Title: Protein changes in human MIA PaCa-2 pancreatic cancer cells after USP9X inhibition with FT709

MIA PaCa-2 pancreatic cancer cells were treated with 10 µM FT709 or DMSO for 24 h. FT709 selectively inhibits USP9X, a deubiquitinase that protects many proteins from proteasomal degradation. Proteins that fall are candidate USP9X substrates or depend on them.

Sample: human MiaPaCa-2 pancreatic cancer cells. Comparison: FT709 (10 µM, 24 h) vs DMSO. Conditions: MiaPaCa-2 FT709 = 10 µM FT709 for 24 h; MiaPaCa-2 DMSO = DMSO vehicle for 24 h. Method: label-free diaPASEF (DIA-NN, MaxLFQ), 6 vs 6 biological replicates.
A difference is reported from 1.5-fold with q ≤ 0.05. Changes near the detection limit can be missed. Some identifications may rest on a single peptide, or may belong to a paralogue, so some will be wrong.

Of 6768 proteins tested, 21 were higher and 50 lower in “MiaPaCa-2 FT709” than in “MiaPaCa-2 DMSO”.

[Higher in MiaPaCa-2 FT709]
symbol	name	fold
PSMB8	Proteasome subunit beta type-8	3.4-fold
RAD18	E3 ubiquitin-protein ligase RAD18	3.1-fold
ROR1	Inactive tyrosine-protein kinase transmembrane receptor ROR1	2.1-fold
TAB2	TGF-beta-activated kinase 1 and MAP3K7-binding protein 2	2-fold
CCNL2	Cyclin-L2	2-fold
ALOX5AP	Arachidonate 5-lipoxygenase-activating protein	1.9-fold
CCN1	CCN family member 1	1.9-fold
TANC2	Protein TANC2	1.9-fold
SSR2	Translocon-associated protein subunit beta	1.8-fold
PTX3	Pentraxin-related protein PTX3	1.8-fold
DNAJB9	DnaJ homolog subfamily B member 9	1.7-fold
EREG	Proepiregulin	1.7-fold
GDF15	Growth/differentiation factor 15	1.7-fold
ASPHD1	Aspartate beta-hydroxylase domain-containing protein 1	1.7-fold
CLDN1	Claudin-1	1.6-fold
KDM3A	Lysine-specific demethylase 3A	1.6-fold
CEP290	Centrosomal protein of 290 kDa	1.6-fold
PIP5K1A	Phosphatidylinositol 4-phosphate 5-kinase type-1 alpha	1.6-fold
BNIP3L/BNIP3	BCL2/adenovirus E1B 19 kDa protein-interacting protein 3-like	1.5-fold
SEMA3C	Semaphorin-3C	1.5-fold
MAP1LC3B2/MAP1LC3B/MAP1LC3A	Microtubule-associated protein 1 light chain 3 beta 2	1.5-fold

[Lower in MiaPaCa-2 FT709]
gene	protein	fold
KIF16B	Kinesin-like protein KIF16B	3.5-fold
SNAP29	Synaptosomal-associated protein 29	2-fold
CDC42EP4	Cdc42 effector protein 4	2-fold
EDF1	Endothelial differentiation-related factor 1	2-fold
MKRN2	E3 ubiquitin-protein ligase makorin-2	2-fold
SYNM	Synemin	1.9-fold
RNF25	E3 ubiquitin-protein ligase RNF25	1.9-fold
HECTD1	E3 ubiquitin-protein ligase HECTD1	1.9-fold
NCK2/NCK1	Cytoplasmic protein NCK2	1.8-fold
CTNND1	Catenin delta-1	1.8-fold
PCM1	Pericentriolar material 1 protein	1.8-fold
NCK1	SH2/SH3 adapter protein NCK1	1.8-fold
ZFYVE19	Abscission/NoCut checkpoint regulator	1.8-fold
CCDC43	Coiled-coil domain-containing protein 43	1.8-fold
LIAT1	Protein LIAT1	1.7-fold
CHMP2B	Charged multivesicular body protein 2b	1.7-fold
GIPC1	PDZ domain-containing protein GIPC1	1.7-fold
PDLIM5	PDZ and LIM domain protein 5	1.7-fold
PFN3	Profilin-3	1.7-fold
PDCD2	Programmed cell death protein 2	1.7-fold
RNF7	RING-box protein 2	1.7-fold
PDLIM7	PDZ and LIM domain protein 7	1.7-fold
DRG1	Developmentally-regulated GTP-binding protein 1	1.6-fold
CHMP1A	Charged multivesicular body protein 1a	1.6-fold
GRB2	Growth factor receptor-bound protein 2	1.6-fold
CKS1B	Cyclin-dependent kinases regulatory subunit 1	1.6-fold
PTK2	Focal adhesion kinase 1	1.6-fold
UBXN6	UBX domain-containing protein 6	1.6-fold
MLPH	Melanophilin	1.6-fold
ACBD6	Acyl-CoA-binding domain-containing protein 6	1.6-fold
SMAD3/SMAD2/SMAD5	Mothers against decapentaplegic homolog 3	1.6-fold
KLHL42	Kelch-like protein 42	1.6-fold
METTL2B	tRNA N(3)-cytidine methyltransferase METTL2B	1.6-fold
TXNDC9	Thioredoxin domain-containing protein 9	1.6-fold
FRMD8	FERM domain-containing protein 8	1.6-fold
ARHGAP12	Rho GTPase-activating protein 12	1.6-fold
MAPRE1	Microtubule-associated protein RP/EB family member 1	1.6-fold
DTX3L	E3 ubiquitin-protein ligase DTX3L	1.6-fold
DOHH	Deoxyhypusine hydroxylase	1.6-fold
PACS1	Phosphofurin acidic cluster sorting protein 1	1.5-fold
NUF2	Kinetochore protein Nuf2	1.5-fold
ZNF428	Zinc finger protein 428	1.5-fold
CC2D1A	Coiled-coil and C2 domain-containing protein 1A	1.5-fold
STK24	Serine/threonine-protein kinase 24	1.5-fold
PAWR	PRKC apoptosis WT1 regulator protein	1.5-fold
CCDC25	Coiled-coil domain-containing protein 25	1.5-fold
CDC42EP3	Cdc42 effector protein 3	1.5-fold
NUMBL	Numb-like protein	1.5-fold
WASHC3	WASH complex subunit 3	1.5-fold
ZC3H15	Zinc finger CCCH domain-containing protein 15	1.5-fold

Decreases include the E3 ligases MKRN2, RNF25 and HECTD1, the pericentriolar protein PCM1, the ESCRT-III proteins CHMP2B and CHMP1A, and the abscission regulator ZFYVE19. Several focal-adhesion and adaptor proteins also decrease (PTK2, GRB2, NCK1/2, CTNND1). Among the increases are the stress-responsive GDF15, the ER co-chaperone DNAJB9 and the immunoproteasome subunit PSMB8.